## FACT complex subunit (PF3D7_0517400), Plasmodium falciparum

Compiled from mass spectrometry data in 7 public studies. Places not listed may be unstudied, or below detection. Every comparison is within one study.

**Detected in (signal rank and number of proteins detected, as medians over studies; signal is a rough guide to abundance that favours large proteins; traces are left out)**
- gametocytes [#190 of 4300 (1 study)]
- cultured cells [#210 of 3500 (3 studies, 170 to 340)]
- asexual blood stage (Plasmodium falciparum with Homo sapiens) [#510 of 5900 (1 study)]
- cultured cells (Plasmodium falciparum with Homo sapiens) [#370 of 2500 (1 study)]
- stage V gametocytes [#440 of 2300 (1 study)]

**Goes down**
- Plasmodium falciparum parasites in cultured human red blood cells, whole cell lysate | GID2 knockout vs wild type | 1.6x (n=5)
- Plasmodium falciparum IGP2 gametocytes in cultured human red blood cells | DPL deletion vs wild type, day 9 | 1.6x (n=4)
- Plasmodium falciparum IGP2 gametocytes in cultured human red blood cells | DPL deletion vs wild type, day 12 | 2.8x (n=4)

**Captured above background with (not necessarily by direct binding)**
- GFP-trap pull-downs from nuclear extract of mixed-stage asexual Plasmodium falciparum 3D7 parasites | PF3D7_1451200-GFP pull-down vs control beads | 2.6x (n=4)